Title: VGLL3-Flag interaction partners in differentiated mouse C2C12 myotubes

C2C12 myoblasts were transduced with a retrovirus encoding Flag-tagged mouse VGLL3, or with an empty GFP-only vector, and then differentiated into myotubes for 72 hours. Anti-Flag pull-downs from the two were compared. VGLL3 is a vestigial-like co-factor that binds TEAD transcription factors, which are also used by the Hippo effectors YAP and TAZ. TEAD4 levels rise during myogenic differentiation.

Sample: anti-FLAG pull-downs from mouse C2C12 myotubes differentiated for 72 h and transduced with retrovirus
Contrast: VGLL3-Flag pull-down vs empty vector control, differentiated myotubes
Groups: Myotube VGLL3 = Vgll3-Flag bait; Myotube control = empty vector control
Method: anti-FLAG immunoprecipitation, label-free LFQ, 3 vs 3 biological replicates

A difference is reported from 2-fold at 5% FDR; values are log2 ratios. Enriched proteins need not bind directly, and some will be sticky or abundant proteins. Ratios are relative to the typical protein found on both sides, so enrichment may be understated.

Of 494 proteins compared, 38 were enriched.

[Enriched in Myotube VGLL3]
Tead1: +7.8, 3/3 agree, q=3e-05
Slc25a11: +2.2, 3/3 agree, q=0.01
Slc25a12/Slc25a13: +2.2, 2/2 agree, q=0.01
Hspa8: +2.1, 3/3 agree, q=0.004
Arf2/Arf1/Arf3: +2.0, 2/2 agree, q=0.05
Dnaja2: +1.8, 3/3 agree, q=0.01
Cs: +1.8, 3/3 agree, q=0.01
Dnaja1: +1.6, 3/3 agree, q=0.01
Ppp2r1a: +1.6, 3/3 agree, q=0.02
Hsph1: +1.6, 3/3 agree, q=0.01
Rras2/Rras: +1.5, 3/3 agree, q=0.01
Gapdh: +1.5, 3/3 agree, q=0.01
Rpl36: +1.4, 3/3 agree, q=0.03
Slc25a5/Slc25a4: +1.3, 3/3 agree, q=0.01
Tuba1a/Tuba1b/Tuba1c/…: +1.3, 3/3 agree, q=0.02
Ogdh: +1.3, 3/3 agree, q=0.03
Ncam1: +1.3, 3/3 agree, q=0.02
S100a4: +1.2, 3/3 agree, q=0.02
Hadhb: +1.2, 3/3 agree, q=0.03
Cdh13: +1.2, 3/3 agree, q=0.03
Rab5a/Rab5b: +1.2, 3/3 agree, q=0.04
Calr: +1.1, 3/3 agree, q=0.03
Hsp90aa1: +1.1, 3/3 agree, q=0.02
Mybph: +1.1, 3/3 agree, q=0.05
Timm50: +1.1, 3/3 agree, q=0.03
Hspa9: +1.1, 3/3 agree, q=0.03
Tubb4b/Tubb4a: +1.1, 3/3 agree, q=0.03
Shmt2: +1.1, 3/3 agree, q=0.04
Vdac1: +1.1, 3/3 agree, q=0.03
Tubb2a: +1.1, 3/3 agree, q=0.05
Sfxn3: +1.1, 3/3 agree, q=0.02
Flot1: +1.0, 3/3 agree, q=0.04
Rpl17: +1.0, 3/3 agree, q=0.05
Ak1: +1.0, 3/3 agree, q=0.04
Cd44: +1.0, 3/3 agree, q=0.03

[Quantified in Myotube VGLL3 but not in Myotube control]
Vgll3: 3/3 replicates
Tead4: 3/3 replicates
Tead3/Tead2: 3/3 replicates

TEAD1 is the most enriched partner, and TEAD4 and TEAD3 are detected only alongside the bait, which places VGLL3 on several TEAD family members in myotubes. Many of the other enriched proteins are mitochondrial carriers and enzymes (SLC25A11, SLC25A12, citrate synthase, OGDH, VDAC1), chaperones, tubulins and GAPDH. These are frequent background binders in pull-downs and should not be taken as established VGLL3 partners.